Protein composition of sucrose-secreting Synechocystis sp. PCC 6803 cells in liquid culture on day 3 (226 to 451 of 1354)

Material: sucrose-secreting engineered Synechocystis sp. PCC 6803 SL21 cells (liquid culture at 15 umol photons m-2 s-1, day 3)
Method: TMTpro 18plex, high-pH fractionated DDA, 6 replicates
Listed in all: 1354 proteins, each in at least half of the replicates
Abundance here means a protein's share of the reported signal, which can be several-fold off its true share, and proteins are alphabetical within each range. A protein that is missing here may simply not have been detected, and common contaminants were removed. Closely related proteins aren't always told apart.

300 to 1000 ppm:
Biotin carboxyl carrier protein of acetyl-CoA carboxylase (accB); Alanine--tRNA ligase (alaS); Aminopeptidase N (ape2); Acetylglutamate kinase (argB); Arginine--tRNA ligase (argS); 3-phosphoshikimate 1-carboxyvinyltransferase (aroA); ATP synthase epsilon chain (atpC); ATP synthase gamma chain (atpG); thioredoxin-dependent peroxiredoxin (bcp); Bacterioferritin BfrB (bfrB); Large ribosomal subunit assembly factor BipA (bipA); Carboxysome formation protein (ccmA); ATP-dependent Clp protease proteolytic subunit 2 (clpP2); Probable ATP-dependent Clp protease proteolytic subunit 3 (clpP3); Putative ATP-dependent Clp protease proteolytic subunit-like (clpR); Cyanate hydratase (cynS); Probable adenylyl-sulfate kinase (cysC); 4-hydroxy-tetrahydrodipicolinate reductase (dapB); Diaminopimelate epimerase (dapF); Pleiotropic regulatory protein (degT); Beta sliding clamp (dnaN); Protein DrgA (drgA); Malonyl CoA-acyl carrier protein transacylase (fabD); 3-oxoacyl-[acyl-carrier-protein] synthase 2 (fabF); Enoyl-[acyl-carrier-protein] reductase [NADH] FabI (fabI); Fructose-1,6-bisphosphatase class 1 (fbp); GDP-L-fucose synthase (fcl).
Fructose-bisphosphate aldolase class 1 (fda); Signal recognition particle protein (ffh); Bifunctional protein FolD (folD); ATP-dependent zinc metalloprotease FtsH 2 (ftsH2); ATP-dependent zinc metalloprotease FtsH 3 (ftsH3); Signal recognition particle receptor FtsY (ftsY); Glyceraldehyde-3-phosphate dehydrogenase 1 (gap1); Glutamyl-tRNA(Gln) amidotransferase subunit A (gatA); Glutamyl-tRNA(Gln) amidotransferase subunit C (gatC); Glycine cleavage system H protein (gcvH); Group 1 truncated hemoglobin GlbN (glbN); Glutamate--ammonia ligase (glnN); NADH-glutamate synthase small subunit (gltD); Ferredoxin-dependent glutamate synthase 2 (gltS); Serine hydroxymethyltransferase (glyA); Phosphoglycerate mutase (gpmB); 2,3-bisphosphoglycerate-independent phosphoglycerate mutase (gpmI); Hydroperoxy fatty acid reductase gpx1 (gpx1); Glutathione synthetase (gshB); General secretion pathway protein E (gspE); Glutathione S-transferase (gst1); DNA gyrase subunit B (gyrB); Delta-aminolevulinic acid dehydratase (hemB); Oxygen-dependent coproporphyrinogen-III oxidase (hemF); Putative serine protease HhoA (hhoA); Homoserine dehydrogenase (hom); 16.6 kDa small heat shock protein, molecular chaperon (hsp17).
Isocitrate dehydrogenase [NADP] (icd); Acetolactate synthase (ilvB); Translation initiation factor IF-3 (infC); Circadian clock oscillator protein KaiB1 (kaiB1); Catalase-peroxidase (katG); 3-isopropylmalate dehydratase large subunit (leuC); aspartate kinase (lysC); Methionine synthase (metH); Septum site-determining protein MinD (minD); Mitochondrial outer membrane 72K protein (mom72); Periplasmic binding protein of ABC transporter for natural amino acids (natB); NAD(P)H-quinone oxidoreductase subunit H (ndhH); NAD(P)H-quinone oxidoreductase subunit K 1 (ndhK1); NAD(P)H-quinone oxidoreductase subunit M (ndhM); NAD(P)H-quinone oxidoreductase subunit O (ndhO); Transcription antitermination protein NusB (nusB); Dihydrolipoamide acetyltransferase component of pyruvate dehydrogenase complex (odhB); Putative OxPP cycle protein OpcA (opcA); Heme oxygenase 1 (pbsA1); Pyruvate dehydrogenase E1 beta subunit (pdhB); Xaa-Pro aminopeptidase (pepP); Cytochrome b6-f complex subunit 4 (petD); Acetoacetyl-CoA reductase (phaB); Prohibitin (phb); Phenylalanine--tRNA ligase beta subunit (pheT); Light-dependent protochlorophyllide reductase (por); Protease (pqqE).
Peptide chain release factor 1 (prfA); Gamma-glutamyl phosphate reductase 1 (proA1); Proline--tRNA ligase (proS); Photosystem I reaction center subunit PsaK 2 (psaK2); Photosystem I reaction center subunit XII (psaM); Photosystem II lipoprotein Psb27 (psb27); Photosystem II assembly protein Psb34 (psb34); Photosystem II protein D1 2 (psbA2); CyanoP (psbP); Adenylosuccinate synthetase (purA); Adenylosuccinate lyase (purB); Phosphoribosylamine--glycine ligase (purD); Phosphoribosylformylglycinamidine cyclo-ligase (purM); L-glutamate gamma-semialdehyde dehydrogenase (putA); Pyruvate kinase 2 (pyk2); Ribonuclease D (rnd); Large ribosomal subunit protein uL6 (rplF); Large ribosomal subunit protein uL13 (rplM); Large ribosomal subunit protein uL15 (rplO); Large ribosomal subunit protein uL16 (rplP); Large ribosomal subunit protein bL17 (rplQ); Large ribosomal subunit protein uL18 (rplR); Large ribosomal subunit protein bL20 (rplT); Large ribosomal subunit protein bL21 (rplU); Large ribosomal subunit protein uL22 (rplV); Large ribosomal subunit protein uL23 (rplW); Large ribosomal subunit protein bL25 (rplY).
Large ribosomal subunit protein bL28 (rpmB); Large ribosomal subunit protein bL32 (rpmF); DNA-directed RNA polymerase subunit omega (rpoZ); Small ribosomal subunit protein uS2 (rpsB); Small ribosomal subunit protein uS3 (rpsC); Small ribosomal subunit protein uS4 (rpsD); Small ribosomal subunit protein uS8 (rpsH); Small ribosomal subunit protein uS9 (rpsI); Small ribosomal subunit protein uS12 (rpsL); Small ribosomal subunit protein uS17 (rpsQ); Small ribosomal subunit protein bS20 (rpsT); Small ribosomal subunit protein bS21 (rpsU); Response regulator Rre1 (rre1); Fumarate reductase iron-sulfur subunit (sdhB); Protein translocase subunit SecA (secA); Protein translocase subunit SecE (secE); Cell division protein SepF (sepF); Serine--tRNA ligase (serS); Sulfite reductase [ferredoxin] (sir); Putative methyl-accepting chemotaxis protein sll0041 (sll0041); Uncharacterized protein sll0103 (sll0103); Sll0180 protein (sll0180); Sll0185 protein (sll0185); Aldehyde decarbonylase (sll0208); Sll0224 protein (sll0224); Sll0293 protein (sll0293); Sll0319 protein (sll0319).
phosphoglycerate mutase (2,3-diphosphoglycerate-dependent) (sll0395); Isoaspartyl peptidase/L-asparaginase (sll0422); Sll0524 protein (sll0524); HrEpiB (sll0576); Sll0577 protein (sll0577); Sll0887 protein (sll0887); Sll1053 protein (sll1053); Sll1188 protein (sll1188); Sll1239 protein (sll1239); Sll1289 protein (sll1289); Putative carboxymethylenebutenolidase (sll1298); Sll1390 protein (sll1390); Protein sll1483 (sll1483); Uncharacterized protein sll1526 (sll1526); Sll1530 protein (sll1530); peptide-methionine (R)-S-oxide reductase (sll1680); Alanine dehydrogenase (sll1682); Uncharacterized protein sll1735 (sll1735); Sll1757 protein (sll1757); Sll1771 protein (sll1771); Putative quercetin 2,3-dioxygenase sll1773 (sll1773); Sll1784 protein (sll1784); Sll1785 protein (sll1785); Sll1835 protein (sll1835); Sll1911 protein (sll1911); Slr0001 protein (slr0001); Slr0013 protein (slr0013).
Slr0038 protein (slr0038); Uncharacterized protein slr0039 (slr0039); Slr0058 protein (slr0058); Slr0151 protein (slr0151); Slr0326 protein (slr0326); Uncharacterized AAA domain-containing protein ycf46 (slr0374); Slr0376 protein (slr0376); Probable phosphoketolase (slr0453); Uncharacterized sugar kinase slr0537 (slr0537); Slr0600 protein (slr0600); Slr0606 protein (slr0606); Slr0637 protein (slr0637); Slr0731 protein (slr0731); Slr0765 protein (slr0765); Slr0848 protein (slr0848); Slr0876 protein (slr0876); Uncharacterized protein slr1128 (slr1128); 3-amino-5-hydroxybenzoic acid synthase (slr1140); Ferredoxin component (slr1205); Slr1220 protein (slr1220); Epimerase family protein slr1223 (slr1223); Uncharacterized HIT-like protein slr1234 (slr1234); Slr1273 protein (slr1273); Metalloprotease slr1322 (slr1322); UDP-glucose 4-epimerase (slr1540); Slr1590 protein (slr1590); Slr1619 protein (slr1619).
Slr1624 protein (slr1624); Extracellular solute-binding protein (slr1740); Slr1772 protein (slr1772); Ycf54-like protein (slr1780); Slr1794 protein (slr1794); Thylakoid membrane protein slr1796 (slr1796); Slr1841 protein (slr1841); Uncharacterized monothiol glutaredoxin ycf64-like (slr1846); Slr1852 protein (slr1852); Anti-sigma factor antagonist (slr1859); Slr1900 protein (slr1900); Slr1944 protein (slr1944); Slr1970 protein (slr1970); Slr2144 protein (slr2144); Ssl0242 protein (ssl0242); Ssl0467 protein (ssl0467); Ssl2245 protein (ssl2245); Ssl2595 protein (ssl2595); Uncharacterized protein (ssl5113); Ssr2406 protein (ssr2406); Uncharacterized protein ssr3122 (ssr3122); Methyl-accepting chemotaxis protein II (tar); Protein Thf1 (thf1); Phosphomethylpyrimidine synthase (thiC); Triosephosphate isomerase (tpiA); Tryptophan synthase alpha chain (trpA); Anthranilate synthase component 1 (trpE).
Uracil phosphoribosyltransferase (upp); Urease subunit alpha (ureC); Valine--tRNA ligase (valS); Ycf39 protein (ycf39); Photosystem I assembly protein Ycf4 (ycf4); Photosystem II assembly lipoprotein Ycf48 (ycf48); Ribosome-binding ATPase YchF (ychF); Membrane protein insertase YidC (yidC); Peptidyl-prolyl cis-trans isomerase (ytfC); Acetazolamide conferring resistance protein zam (zam).